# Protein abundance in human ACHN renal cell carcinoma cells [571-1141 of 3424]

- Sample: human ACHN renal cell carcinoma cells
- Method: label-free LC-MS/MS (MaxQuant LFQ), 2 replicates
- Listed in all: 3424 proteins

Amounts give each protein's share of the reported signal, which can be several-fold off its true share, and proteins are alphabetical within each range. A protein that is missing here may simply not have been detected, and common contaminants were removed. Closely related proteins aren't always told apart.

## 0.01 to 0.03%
- ABCE1 – ATP-binding cassette sub-family E member 1
- ABCF2 – ATP-binding cassette sub-family F member 2
- ACAT1 – Acetyl-CoA acetyltransferase, mitochondrial
- ACAT2 – Acetyl-CoA acetyltransferase, cytosolic
- ACIN1 – Apoptotic chromatin condensation inducer in the nucleus
- ACO1/PDE2A – Cytoplasmic aconitate hydratase
- ACO2 – Aconitate hydratase, mitochondrial
- ACOT7/ACOT7L – Cytosolic acyl coenzyme A thioester hydrolase
- ACSL3 – Fatty acid CoA ligase Acsl3
- ACTR1A – Alpha-centractin
- ADAR – Double-stranded RNA-specific adenosine deaminase
- ADK – Adenosine kinase
- ADSL – Adenylosuccinate lyase
- ADSS2/ADSS1 – Adenylosuccinate synthetase isozyme 2
- AFAP1L2 – Actin filament-associated protein 1-like 2
- AGPS – Alkyldihydroxyacetonephosphate synthase, peroxisomal
- AHNAK2 – Protein AHNAK2
- AHSA1 – Activator of 90 kDa heat shock protein ATPase homolog 1
- AIFM1 – Apoptosis-inducing factor 1, mitochondrial
- AIMP2 – Aminoacyl tRNA synthase complex-interacting multifunctional protein 2
- AK2 – Adenylate kinase 2, mitochondrial
- AKAP12 – A-kinase anchor protein 12
- AKR1A1 – Aldo-keto reductase family 1 member A1
- ALDH7A1 – Alpha-aminoadipic semialdehyde dehydrogenase
- ANLN – Anillin
- ANP32B – Acidic leucine-rich nuclear phosphoprotein 32 family member B
- ANP32E – Acidic leucine-rich nuclear phosphoprotein 32 family member E
- ANXA11/ANXA13 – Annexin A11
- AP1G1 – AP-1 complex subunit gamma-1
- APEH – Acylamino-acid-releasing enzyme
- APEX1 – DNA repair nuclease/redox regulator APEX1
- APRT – Adenine phosphoribosyltransferase
- ARF4 – ADP-ribosylation factor 4
- ARHGAP1 – Rho GTPase-activating protein 1
- ARPC3 – Actin-related protein 2/3 complex subunit 3
- ARPC5 – Actin-related protein 2/3 complex subunit 5
- ASNS – Asparagine synthetase [glutamine-hydrolyzing]
- ATAD3A/ATAD3C – ATPase family AAA domain-containing protein 3A
- ATOX1 – Copper transport protein ATOX1
- ATP5F1C – ATP synthase F(1) complex subunit gamma, mitochondrial
- ATP5F1D – ATP synthase F(1) complex subunit delta, mitochondrial
- ATP5PB – ATP synthase peripheral stalk subunit b, mitochondrial
- ATP5PD – ATP synthase peripheral stalk subunit d, mitochondrial
- ATP5PO – ATP synthase peripheral stalk subunit OSCP, mitochondrial
- ATP6V1A – V-type proton ATPase catalytic subunit A
- ATXN10 – Ataxin-10
- ATXN2L – Ataxin-2-like protein
- B2M – Beta-2-microglobulin
- BAG2 – BAG family molecular chaperone regulator 2
- BAG3 – BAG family molecular chaperone regulator 3
- BAG6 – Large proline-rich protein BAG6
- BANF1 – Barrier-to-autointegration factor
- BCAT1 – Branched-chain-amino-acid aminotransferase, cytosolic
- BCCIP – BRCA2 and CDKN1A-interacting protein
- BCLAF1 – Bcl-2-associated transcription factor 1
- BLVRA – Biliverdin reductase A
- BLVRB – Flavin reductase (NADPH)
- BOLA2 – BolA-like protein 2
- BRIX1 – Ribosome biogenesis protein BRX1 homolog
- BSG – Basigin
- BZW2 – eIF5-mimic protein 1
- CAPN1 – Calpain-1 catalytic subunit
- CAPZA2 – F-actin-capping protein subunit alpha-2
- CAST – Calpastatin
- CAT – Catalase
- CCAR2 – Cell cycle and apoptosis regulator protein 2
- CD2AP – CD2-associated protein
- CD59 – CD59 glycoprotein
- CDC42/RHOJ/RHOQ – Cell division control protein 42 homolog
- CFL2 – Cofilin-2
- CHCHD2/CHCHD2P9 – Coiled-coil-helix-coiled-coil-helix domain-containing protein 2
- CHCHD3 – MICOS complex subunit MIC19
- CHD4 – Chromodomain-helicase-DNA-binding protein 4
- CHORDC1 – Cysteine and histidine-rich domain-containing protein 1
- CIAPIN1 – Anamorsin
- CIT – Citron Rho-interacting kinase
- CKAP5 – Cytoskeleton-associated protein 5
- CLIP1 – CAP-Gly domain-containing linker protein 1
- CLUH – Clustered mitochondria protein homolog
- CMPK1 – UMP-CMP kinase
- CNBP – CCHC-type zinc finger nucleic acid binding protein
- CNN3 – Calponin-3
- CNPY2 – Protein canopy homolog 2
- COPE – Coatomer subunit epsilon
- COPG1 – Coatomer subunit gamma-1
- CORO1B – Coronin-1B
- COX4I1 – Cytochrome c oxidase subunit 4 isoform 1, mitochondrial
- COX5A – Cytochrome c oxidase subunit 5A, mitochondrial
- COX5B – Cytochrome c oxidase subunit 5B, mitochondrial
- COX6B1 – Cytochrome c oxidase subunit 6B1
- CPNE3/CPNE5/CPNE2/… – Copine-3
- CPSF6 – Cleavage and polyadenylation specificity factor subunit 6
- CRIP2 – Cysteine-rich protein 2
- CRK – Adapter molecule crk
- CSNK2A1/CSNK2A3 – Casein kinase II subunit alpha
- CSNK2B – Casein kinase II subunit beta
- CSRP1 – Cysteine and glycine-rich protein 1
- CTNND1 – Catenin delta-1
- CTSB – Cathepsin B
- CTSZ – Cathepsin Z
- CYB5B – Cytochrome b5 type B
- CYFIP1 – Cytoplasmic FMR1-interacting protein 1
- CYRIA – CYFIP-related Rac1 interactor A
- DAZAP1 – DAZ-associated protein 1
- DBN1 – Drebrin
- DBNL – Drebrin-like protein
- DCTN1 – Dynactin subunit 1
- DDT/DDTL – D-dopachrome decarboxylase
- DDX19A/DDX25 – ATP-dependent RNA helicase DDX19A
- DDX39B – Spliceosome RNA helicase DDX39B
- DDX42 – ATP-dependent RNA helicase DDX42
- DDX46 – Probable ATP-dependent RNA helicase DDX46
- DDX47 – Probable ATP-dependent RNA helicase DDX47
- DDX6 – Probable ATP-dependent RNA helicase DDX6
- DEK – Protein DEK
- DHCR24 – Delta(24)-sterol reductase
- DKC1 – H/ACA ribonucleoprotein complex subunit DKC1
- DLD – Dihydrolipoyl dehydrogenase, mitochondrial
- DLST – Dihydrolipoyllysine-residue succinyltransferase component of 2-oxoglutarate dehydrogenase complex, mitochondrial
- DNAJA1 – DnaJ homolog subfamily A member 1
- DNAJA2 – DnaJ homolog subfamily A member 2
- DNM1L – Dynamin-1-like protein
- DTYMK – Thymidylate kinase
- DUT – Deoxyuridine 5'-triphosphate nucleotidohydrolase, mitochondrial
- DYNC1I2 – Cytoplasmic dynein 1 intermediate chain 2
- EDC4 – Enhancer of mRNA-decapping protein 4
- EEA1 – Early endosome antigen 1
- EFHD2/EFHD1 – EF-hand domain-containing protein D2
- EHD4 – EH domain-containing protein 4
- EIF2A – Eukaryotic translation initiation factor 2A
- EIF2S2 – Eukaryotic translation initiation factor 2 subunit 2
- EIF3G – Eukaryotic translation initiation factor 3 subunit G
- EIF3H – Eukaryotic translation initiation factor 3 subunit H
- EIF3J – Eukaryotic translation initiation factor 3 subunit J
- EIF3K – Eukaryotic translation initiation factor 3 subunit K
- EIF3M – Eukaryotic translation initiation factor 3 subunit M
- EIF4E – Eukaryotic translation initiation factor 4E
- EIF4G2 – Eukaryotic translation initiation factor 4 gamma 2
- EIF5 – Eukaryotic translation initiation factor 5
- EIF6 – Eukaryotic translation initiation factor 6
- ELAC2 – Zinc phosphodiesterase ELAC protein 2
- ELOB – Elongin-B
- ELOC – Elongin-C
- EML4 – Echinoderm microtubule-associated protein-like 4
- ENAH/EVL – Protein enabled homolog
- ENO2 – Gamma-enolase
- EPB41L2 – Band 4.1-like protein 2
- EPHA2/EPHB1/EPHB3/… – Ephrin type-A receptor 2
- ESYT1 – Extended synaptotagmin-1
- ETF1 – Eukaryotic peptide chain release factor subunit 1
- ETFA – Electron transfer flavoprotein subunit alpha, mitochondrial
- EWSR1 – RNA-binding protein EWS
- FARSB – Phenylalanine--tRNA ligase beta subunit
- FAU – Ubiquitin-like FUBI-ribosomal protein eS30 fusion protein
- FDPS – Farnesyl pyrophosphate synthase
- FDXR – NADPH:adrenodoxin oxidoreductase, mitochondrial
- FKBP10 – Peptidyl-prolyl cis-trans isomerase FKBP10
- FKBP3 – Peptidyl-prolyl cis-trans isomerase FKBP3
- FLII – Protein flightless-1 homolog
- FTSJ3 – pre-rRNA 2'-O-ribose RNA methyltransferase FTSJ3
- FUBP3 – Far upstream element-binding protein 3
- FXR1 – RNA-binding protein FXR1
- G3BP2 – Ras GTPase-activating protein-binding protein 2
- GET3 – ATPase GET3
- GFRA1 – GDNF family receptor alpha-1
- GLOD4 – Glyoxalase domain-containing protein 4
- GNB2 – Guanine nucleotide-binding protein G(I)/G(S)/G(T) subunit beta-2
- GNG12 – Guanine nucleotide-binding protein G(I)/G(S)/G(O) subunit gamma-12
- GNPDA1 – Glucosamine-6-phosphate deaminase 1
- GNS – N-acetylglucosamine-6-sulfatase
- GRN – Progranulin
- GRPEL1 – GrpE protein homolog 1, mitochondrial
- GSDME – Gasdermin-E
- GSS – Glutathione synthetase
- GSTK1 – Glutathione S-transferase kappa 1
- H2AZ2/H2AZ1 – Histone H2A.V
- HARS1 – Histidine--tRNA ligase, cytoplasmic
- HAT1 – Histone acetyltransferase type B catalytic subunit
- HDAC2 – Histone deacetylase 2
- HEATR1 – HEAT repeat-containing protein 1
- HEBP1 – Heme-binding protein 1
- HK1 – Hexokinase-1
- HKDC1 – Hexokinase HKDC1
- HLA-B – HLA class I histocompatibility antigen, B alpha chain
- HMGA1 – High mobility group protein HMG-I/HMG-Y
- HNRNPDL – Heterogeneous nuclear ribonucleoprotein D-like
- HNRNPH3 – Heterogeneous nuclear ribonucleoprotein H3
- HNRNPUL1 – Heterogeneous nuclear ribonucleoprotein U-like protein 1
- HNRNPUL2 – Heterogeneous nuclear ribonucleoprotein U-like protein 2
- HPRT1 – Hypoxanthine-guanine phosphoribosyltransferase
- HSD17B10 – 3-hydroxyacyl-CoA dehydrogenase type-2
- HSP90AB2P – Putative heat shock protein HSP 90-beta 2
- HSPA4L – Heat shock 70 kDa protein 4L
- HYOU1/TEX15 – Hypoxia up-regulated protein 1
- IARS2 – Isoleucine--tRNA ligase, mitochondrial
- IDE – Insulin-degrading enzyme
- IGF2BP2 – Insulin-like growth factor 2 mRNA-binding protein 2
- ILK – Scaffold protein ILK
- ITGAV – Integrin alpha-V
- JPT2 – Jupiter microtubule associated homolog 2
- KHDRBS1/KHDRBS2 – KH domain-containing, RNA-binding, signal transduction-associated protein 1
- KPNA4 – Importin subunit alpha-3
- KTN1/MARF1 – Kinectin
- LAMB1 – Laminin subunit beta-1
- LAMP1 – Lysosome-associated membrane glycoprotein 1
- LGALS3 – Galectin-3
- LIMS1/LIMS3/LIMS4 – LIM and senescent cell antigen-like-containing domain protein 1
- LMAN1 – Protein ERGIC-53
- LMNB2 – Lamin-B2
- LONP1 – Lon protease homolog, mitochondrial
- LPP – Lipoma-preferred partner
- LUC7L2/FMC1 – Putative RNA-binding protein Luc7-like 2
- M6PR – Cation-dependent mannose-6-phosphate receptor
- MACF1 – Microtubule-actin cross-linking factor 1, isoforms 1/2/3/4/5
- MACROH2A1 – Core histone macro-H2A.1
- MAGOHB – Protein mago nashi homolog 2
- MAP2K1 – Dual specificity mitogen-activated protein kinase kinase 1
- MAPK1 – Mitogen-activated protein kinase 1
- MARCKS – Myristoylated alanine-rich C-kinase substrate
- MARS1 – Methionine--tRNA ligase, cytoplasmic
- MCM5 – DNA replication licensing factor MCM5
- MCMBP – Mini-chromosome maintenance complex-binding protein
- METAP1 – Methionine aminopeptidase 1
- MRPL12 – Large ribosomal subunit protein bL12m
- MT2A/MT1G/MT1M/… – Metallothionein-2
- MTA2 – Metastasis-associated protein MTA2
- MYG1 – MYG1 exonuclease
- NAA10/NAA11 – N-alpha-acetyltransferase 10
- NAA15/NAA16 – N-alpha-acetyltransferase 15, NatA auxiliary subunit
- NAP1L4 – Nucleosome assembly protein 1-like 4
- NAPA/NAPB – Alpha-soluble NSF attachment protein
- NCAPD2 – Condensin complex subunit 1
- NCEH1 – Neutral cholesterol ester hydrolase 1
- NDUFA5 – NADH dehydrogenase [ubiquinone] 1 alpha subcomplex subunit 5
- NDUFS1 – NADH-ubiquinone oxidoreductase 75 kDa subunit, mitochondrial
- NEDD4 – E3 ubiquitin-protein ligase NEDD4
- NHERF1 – Na(+)/H(+) exchange regulatory cofactor NHE-RF1
- NIBAN1/RAPGEFL1 – Protein Niban 1
- NIBAN2 – Protein Niban 2
- NMT1 – Glycylpeptide N-tetradecanoyltransferase 1
- NOLC1 – Nucleolar and coiled-body phosphoprotein 1
- NOP2 – 28S rRNA (cytosine(4447)-C(5))-methyltransferase
- NOP56 – Nucleolar protein 56
- NOP58 – Nucleolar protein 58
- NPC1 – NPC intracellular cholesterol transporter 1
- NPLOC4 – Nuclear protein localization protein 4 homolog
- NQO1 – NAD(P)H dehydrogenase [quinone] 1
- NSUN2 – RNA cytosine C(5)-methyltransferase NSUN2
- NUDT21 – Cleavage and polyadenylation specificity factor subunit 5
- NUDT5 – ADP-sugar pyrophosphatase
- NUMA1 – Nuclear mitotic apparatus protein 1
- NUP93 – Nuclear pore complex protein Nup93
- OAT – Ornithine aminotransferase, mitochondrial
- OTUB1 – Ubiquitin thioesterase OTUB1
- P4HA1 – Prolyl 4-hydroxylase subunit alpha-1
- PABPC4/PABPC4L – Polyadenylate-binding protein 4
- PACSIN2 – Protein kinase C and casein kinase substrate in neurons protein 2
- PAFAH1B1 – Platelet-activating factor acetylhydrolase IB subunit beta
- PALLD – Palladin
- PAPSS2 – Bifunctional 3'-phosphoadenosine 5'-phosphosulfate synthase 2
- PAWR – PRKC apoptosis WT1 regulator protein
- PCMT1 – Protein-L-isoaspartate(D-aspartate) O-methyltransferase
- PDHB – Pyruvate dehydrogenase E1 component subunit beta, mitochondrial
- PDLIM7 – PDZ and LIM domain protein 7
- PDXK – Pyridoxal kinase
- PEA15 – Astrocytic phosphoprotein PEA-15
- PEPD – Xaa-Pro dipeptidase
- PES1 – Pescadillo homolog
- PFKM – ATP-dependent 6-phosphofructokinase, muscle type
- PFN2 – Profilin-2
- PGLS – 6-phosphogluconolactonase
- PGM1 – Phosphoglucomutase-1
- PITPNB – Phosphatidylinositol transfer protein beta isoform
- PML – Protein PML
- PNPT1 – Polyribonucleotide nucleotidyltransferase 1, mitochondrial
- PPM1G – Protein phosphatase 1G
- PPME1 – Protein phosphatase methylesterase 1
- PPP1CB – Serine/threonine-protein phosphatase PP1-beta catalytic subunit
- PPP1R12A/PPP1R12B – Protein phosphatase 1 regulatory subunit 12A
- PRDX4 – Peroxiredoxin-4
- PRKAR1A – cAMP-dependent protein kinase type I-alpha regulatory subunit
- PRMT5 – Protein arginine N-methyltransferase 5
- PRPS1 – Ribose-phosphate pyrophosphokinase 1
- PRRC2C – Protein PRRC2C
- PSMA2 – Proteasome subunit alpha type-2
- PSMB2 – Proteasome subunit beta type-2
- PSMB3 – Proteasome subunit beta type-3
- PSMB4 – Proteasome subunit beta type-4
- PSMB5 – Proteasome subunit beta type-5
- PSMB6 – Proteasome subunit beta type-6
- PSMB7 – Proteasome subunit beta type-7
- PSMC3 – 26S proteasome regulatory subunit 6A
- PSMC4 – 26S proteasome regulatory subunit 6B
- PSMC6 – 26S proteasome regulatory subunit 10B
- PSMD12 – 26S proteasome non-ATPase regulatory subunit 12
- PSMD14 – 26S proteasome non-ATPase regulatory subunit 14
- PSMD4 – 26S proteasome non-ATPase regulatory subunit 4
- PSMD8 – 26S proteasome non-ATPase regulatory subunit 8
- PSMD9 – 26S proteasome non-ATPase regulatory subunit 9
- PSME2 – Proteasome activator complex subunit 2
- PSME3 – Proteasome activator complex subunit 3
- PSPC1 – Paraspeckle component 1
- PSPH – Phosphoserine phosphatase
- PTPN11 – Tyrosine-protein phosphatase non-receptor type 11
- PUF60 – Poly(U)-binding-splicing factor PUF60
- PUS7 – Pseudouridylate synthase 7 homolog
- RAB11B/RAB11A – Ras-related protein Rab-11B
- RAB14 – Ras-related protein Rab-14
- RAB1B/RAB1C – Ras-related protein Rab-1B
- RAB21 – Ras-related protein Rab-21
- RAB2A – Ras-related protein Rab-2A
- RAB5C/RAB5B – Ras-related protein Rab-5C
- RAB6A/RAB6B/RAB6C – Ras-related protein Rab-6A
- RAD23B – UV excision repair protein RAD23 homolog B
- RALY – RNA-binding protein Raly
- RANBP2/RGPD4 – E3 SUMO-protein ligase RanBP2
- RANGAP1 – Ran GTPase-activating protein 1
- RBM14 – RNA-binding protein 14
- RBM3 – RNA-binding protein 3
- RBM39/RBM23 – RNA-binding protein 39
- RBM8A – RNA-binding protein 8A
- RBMS2 – RNA-binding motif, single-stranded-interacting protein 2
- RCC1 – Regulator of chromosome condensation
- RCC2 – Protein RCC2
- RDX – Radixin
- RHEB – GTP-binding protein Rheb
- RNF213 – E3 ubiquitin-protein ligase RNF213
- RPA1 – Replication protein A 70 kDa DNA-binding subunit
- RPL36AL/RPL36A – Ribosomal protein eL42-like
- RPL39P5/RPL39 – Putative ribosomal protein eL39-like 5
- RPLP1 – Large ribosomal subunit protein P1
- RPN2 – Dolichyl-diphosphooligosaccharide--protein glycosyltransferase subunit 2
- RPS17 – Small ribosomal subunit protein eS17
- RPS29 – Small ribosomal subunit protein uS14
- RRBP1/NIN – Ribosome-binding protein 1
- RTRAF – RNA transcription, translation and transport factor protein
- S100A13 – Protein S100-A13
- S100A6 – Protein S100-A6
- SAE1 – SUMO-activating enzyme subunit 1
- SAFB2 – Scaffold attachment factor B2
- SAR1A – Small COPII coat GTPase SAR1A
- SARNP – SAP domain-containing ribonucleoprotein
- SARS1 – Serine--tRNA ligase, cytoplasmic
- SART3 – Spliceosome associated factor 3, U4/U6 recycling protein
- SBDS – Ribosome maturation protein SBDS
- SCP2 – Sterol carrier protein 2
- SCRN1 – Secernin-1
- SDHA – Succinate dehydrogenase [ubiquinone] flavoprotein subunit, mitochondrial
- SEC13 – Protein SEC13 homolog
- SEC23IP – SEC23-interacting protein
- SEC31A – Protein transport protein Sec31A
- SEPTIN10 – Septin-10
- SERPINB6 – Serpin B6
- SF1 – Splicing factor 1
- SF3A1 – Splicing factor 3A subunit 1
- SF3A3 – Splicing factor 3A subunit 3
- SH3BGRL3 – SH3 domain-binding glutamic acid-rich-like protein 3
- SHMT1 – Serine hydroxymethyltransferase, cytosolic
- SKP1 – S-phase kinase-associated protein 1
- SLC25A13 – Electrogenic aspartate/glutamate antiporter SLC25A13, mitochondrial
- SLC25A6 – ADP/ATP translocase 3
- SLC2A1 – Solute carrier family 2, facilitated glucose transporter member 1
- SMARCA5 – SWI/SNF-related matrix-associated actin-dependent regulator of chromatin subfamily A member 5
- SMC2 – Structural maintenance of chromosomes protein 2
- SMC3 – Structural maintenance of chromosomes protein 3
- SMS – Spermine synthase
- SNRNP40 – U5 small nuclear ribonucleoprotein 40 kDa protein
- SNRNP70 – U1 small nuclear ribonucleoprotein 70 kDa
- SNRPD1 – Small nuclear ribonucleoprotein Sm D1
- SNU13 – NHP2-like protein 1
- SNX2 – Sorting nexin-2
- SNX3 – Sorting nexin-3
- SORD – Sorbitol dehydrogenase
- SPAG9/MAPK8IP3 – C-Jun-amino-terminal kinase-interacting protein 4
- SPARC – SPARC
- SPATS2L – SPATS2-like protein
- SQOR – Sulfide:quinone oxidoreductase, mitochondrial
- SRI – Sorcin
- SRM – Spermidine synthase
- SRP72 – Signal recognition particle subunit SRP72
- SRRT – Serrate RNA effector molecule homolog
- SRSF2/SRSF8 – Serine/arginine-rich splicing factor 2
- SRSF6 – Serine/arginine-rich splicing factor 6
- SRSF9 – Serine/arginine-rich splicing factor 9
- STAT3 – Signal transducer and activator of transcription 3
- STAU1 – Double-stranded RNA-binding protein Staufen homolog 1
- STMN1 – Stathmin
- SUB1 – Activated RNA polymerase II transcriptional coactivator p15
- SUGT1 – Protein SGT1 homolog
- SUMO1 – Small ubiquitin-related modifier 1
- SUMO2/SUMO4/SUMO3 – Small ubiquitin-related modifier 2
- TAX1BP3 – Tax1-binding protein 3
- TCEA1/TCEA2 – Transcription elongation factor A protein 1
- TFAM – Transcription factor A, mitochondrial
- TFG – Protein TFG
- THRAP3 – Thyroid hormone receptor-associated protein 3
- THY1 – Thy-1 membrane glycoprotein
- TIGAR – Fructose-2,6-bisphosphatase TIGAR
- TJP1 – Tight junction protein 1
- TJP2 – Tight junction protein 2
- TK1 – Thymidine kinase, cytosolic
- TMED10 – Transmembrane emp24 domain-containing protein 10
- TMOD3/TMOD1 – Tropomodulin-3
- TNPO1 – Transportin-1
- TOP1 – DNA topoisomerase 1
- TOP2A – DNA topoisomerase 2-alpha
- TPD52L2 – Tumor protein D54
- TPM4 – Tropomyosin alpha-4 chain
- TPR – Nucleoprotein TPR
- TRA2B – Transformer-2 protein homolog beta
- TRIM25 – E3 ubiquitin/ISG15 ligase TRIM25
- TSFM – Elongation factor Ts, mitochondrial
- TSN – Translin
- TTLL12 – Tubulin--tyrosine ligase-like protein 12
- TUBA4A – Tubulin alpha-4A chain
- TWF1 – Twinfilin-1
- TWF2 – Twinfilin-2
- TXLNA – Alpha-taxilin
- TXNDC12 – Thioredoxin domain-containing protein 12
- TXNDC17 – Thioredoxin domain-containing protein 17
- TXNL1 – Thioredoxin-like protein 1
- TYMS – Thymidylate synthase
- U2AF1/U2AF1L4 – Splicing factor U2AF 35 kDa subunit
- U2AF2 – Splicing factor U2AF 65 kDa subunit
- U2SURP – U2 snRNP-associated SURP motif-containing protein
- UBA2 – SUMO-activating enzyme subunit 2
- UBE2D3 – Ubiquitin-conjugating enzyme E2 D3
- UBE2I – SUMO-conjugating enzyme UBC9
- UBE2K – Ubiquitin-conjugating enzyme E2 K
- UBE2L3 – Ubiquitin-conjugating enzyme E2 L3
- UBE2V1 – Ubiquitin-conjugating enzyme E2 variant 1
- UBR4 – E3 ubiquitin-protein ligase UBR4
- UCHL5 – Ubiquitin carboxyl-terminal hydrolase isozyme L5
- UGDH – UDP-glucose 6-dehydrogenase
- UGGT1/UGGT2 – UDP-glucose:glycoprotein glucosyltransferase 1
- UGP2 – UTP--glucose-1-phosphate uridylyltransferase
- UPF1 – Regulator of nonsense transcripts 1
- UQCRC2 – Cytochrome b-c1 complex subunit 2, mitochondrial
- USO1/DENND4C – General vesicular transport factor p115
- USP14 – Ubiquitin carboxyl-terminal hydrolase 14
- UTRN – Utrophin
- VASP – Vasodilator-stimulated phosphoprotein
- VDAC3 – Non-selective voltage-gated ion channel VDAC3
- VPS26A – Vacuolar protein sorting-associated protein 26A
- VPS29 – Vacuolar protein sorting-associated protein 29
- WARS1 – Tryptophan--tRNA ligase, cytoplasmic
- WDR43 – WD repeat-containing protein 43
- XPNPEP1 – Xaa-Pro aminopeptidase 1
- XRN2 – 5'-3' exoribonuclease 2
- ZC3HAV1 – Zinc finger CCCH-type antiviral protein 1
- ZNF207 – BUB3-interacting and GLEBS motif-containing protein ZNF207

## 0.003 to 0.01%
- ABCF1 – ATP-binding cassette sub-family F member 1
- ACADM – Medium-chain specific acyl-CoA dehydrogenase, mitochondrial
- ACBD3 – Golgi resident protein GCP60
- ACP1 – Low molecular weight phosphotyrosine protein phosphatase
- ACSL1/ACSL5 – Long-chain-fatty-acid--CoA ligase 1
- AKR1C2 – Aldo-keto reductase family 1 member C2
- ALCAM – CD166 antigen
- AP2A1 – AP-2 complex subunit alpha-1
- ARL3 – ADP-ribosylation factor-like protein 3
- ATP1B1 – Sodium/potassium-transporting ATPase subunit beta-1
- ATP6V1B2/ATP6V1B1 – V-type proton ATPase subunit B, brain isoform
- ATPAF1 – ATP synthase mitochondrial F1 complex assembly factor 1
- BIN1 – Myc box-dependent-interacting protein 1
- BLMH – Bleomycin hydrolase
- BZW1 – eIF5-mimic protein 2
- CLIC4 – Chloride intracellular channel protein 4
- CLINT1 – Clathrin interactor 1
- COPS3 – COP9 signalosome complex subunit 3
- CRIP1 – Cysteine-rich protein 1
- CSNK2A2 – Casein kinase II subunit alpha'
- CSRP2 – Cysteine and glycine-rich protein 2
- CTNNB1 – Catenin beta-1
- CTSC – Dipeptidyl peptidase 1
- CUL1 – Cullin-1
- CYB5A – Cytochrome b5
- CYB5R3 – NADH-cytochrome b5 reductase 3
- DCTPP1 – dCTP pyrophosphatase 1
- DDOST – Dolichyl-diphosphooligosaccharide--protein glycosyltransferase 48 kDa subunit
- DDX23 – Probable ATP-dependent RNA helicase DDX23
- DNAJC7 – DnaJ homolog subfamily C member 7
- DNAJC8 – DnaJ homolog subfamily C member 8
- DNM2 – Dynamin-2
- DNPEP – Aspartyl aminopeptidase
- DPP3 – Dipeptidyl peptidase 3
- DSG2 – Desmoglein-2
- ECH1 – Delta(3,5)-Delta(2,4)-dienoyl-CoA isomerase, mitochondrial
- EIF1 – Eukaryotic translation initiation factor 1
- EIF1AX – Eukaryotic translation initiation factor 1A, X-chromosomal
- ERO1A – ERO1-like protein alpha
- ETFB – Electron transfer flavoprotein subunit beta
- FARSA – Phenylalanine--tRNA ligase alpha subunit
- FEN1 – Flap endonuclease 1
- FHL1 – Four and a half LIM domains protein 1
- GALE – UDP-glucose 4-epimerase
- GBE1 – 1,4-alpha-glucan-branching enzyme
- GCLM – Glutamate--cysteine ligase regulatory subunit
- GORASP2 – Golgi reassembly-stacking protein 2
- GPD2 – Glycerol-3-phosphate dehydrogenase, mitochondrial
- GRB2 – Growth factor receptor-bound protein 2
- GRHPR – Glyoxylate reductase/hydroxypyruvate reductase
- GRSF1 – G-rich sequence factor 1
- GTPBP4 – GTP-binding protein 4
- HSD17B4 – Peroxisomal multifunctional enzyme type 2
- HUWE1 – E3 ubiquitin-protein ligase HUWE1
- IGF2BP3 – Insulin-like growth factor 2 mRNA-binding protein 3
- IMPA1 – Inositol monophosphatase 1
- KLC1 – Kinesin light chain 1
- L1CAM – Neural cell adhesion molecule L1
- LACTB2 – Endoribonuclease LACTB2
- LGALS3BP – Galectin-3-binding protein
- LMAN2 – Vesicular integral-membrane protein VIP36
- LRRC47 – Leucine-rich repeat-containing protein 47
- MANF – Mesencephalic astrocyte-derived neurotrophic factor
- MAT2B – Methionine adenosyltransferase 2 subunit beta
- MRTO4 – mRNA turnover protein 4 homolog
- MSH2 – DNA mismatch repair protein Msh2
- MTHFD1L – Monofunctional C1-tetrahydrofolate synthase, mitochondrial
- MTHFD2 – Bifunctional methylenetetrahydrofolate dehydrogenase/cyclohydrolase, mitochondrial
- MTREX – Exosome RNA helicase MTR4
- MYDGF – Myeloid-derived growth factor
- NAE1 – NEDD8-activating enzyme E1 regulatory subunit
- NANS – N-acetylneuraminate-9-phosphate synthase
- NAT10 – RNA cytidine acetyltransferase
- NIP7 – 60S ribosome subunit biogenesis protein NIP7 homolog
- NSF – Vesicle-fusing ATPase
- NUP155 – Nuclear pore complex protein Nup155
- PAFAH1B2 – Platelet-activating factor acetylhydrolase IB subunit alpha2
- PDAP1 – 28 kDa heat- and acid-stable phosphoprotein
- PDCD5 – Programmed cell death protein 5
- PFDN2 – Prefoldin subunit 2
- PFDN5 – Prefoldin subunit 5
- PHF5A – PHD finger-like domain-containing protein 5A
- PHPT1 – 14 kDa phosphohistidine phosphatase
- PON2 – Serum paraoxonase/arylesterase 2
- PPA2 – Inorganic pyrophosphatase 2, mitochondrial
- PSMD5 – 26S proteasome non-ATPase regulatory subunit 5
- PWP1 – Periodic tryptophan protein 1 homolog
- PYGL – Glycogen phosphorylase, liver form
- QPRT – Nicotinate-nucleotide pyrophosphorylase [carboxylating]
- RBM25 – RNA-binding protein 25
- RHOG – Rho-related GTP-binding protein RhoG
- ROCK2 – Rho-associated protein kinase 2
- RRP1B – Ribosomal RNA processing protein 1 homolog B
- SDCBP – Syntenin-1
- SDF4 – 45 kDa calcium-binding protein
- SEC24C – Protein transport protein Sec24C
- SGTA – Small glutamine-rich tetratricopeptide repeat-containing protein alpha
- SLC25A11 – Mitochondrial 2-oxoglutarate/malate carrier protein
- SMC4 – Structural maintenance of chromosomes protein 4
- SNRPA1 – U2 small nuclear ribonucleoprotein A'
- SNRPC – U1 small nuclear ribonucleoprotein C
- SNRPE – Small nuclear ribonucleoprotein E
- SRP9 – Signal recognition particle 9 kDa protein
- STOML2 – Stomatin-like protein 2, mitochondrial
- SUCLG2 – Succinate--CoA ligase [GDP-forming] subunit beta, mitochondrial
- TAF15 – TATA-binding protein-associated factor 2N
- TARDBP – TAR DNA-binding protein 43
- TMX1 – Thioredoxin-related transmembrane protein 1
- TNPO3 – Transportin-3
- TOMM40 – Mitochondrial import receptor subunit TOM40 homolog
- TPD52 – Tumor protein D52
- TRMT112 – Multifunctional methyltransferase subunit TRM112-like protein
- UAP1 – UDP-N-acetylhexosamine pyrophosphorylase
- UBA6 – Ubiquitin-like modifier-activating enzyme 6
- UBE2M – NEDD8-conjugating enzyme Ubc12
- UBQLN1 – Ubiquilin-1
- UFD1 – Ubiquitin recognition factor in ER-associated degradation protein 1
- UMPS – Uridine 5'-monophosphate synthase
- USP7 – Ubiquitin carboxyl-terminal hydrolase 7
- VAMP3 – Vesicle-associated membrane protein 3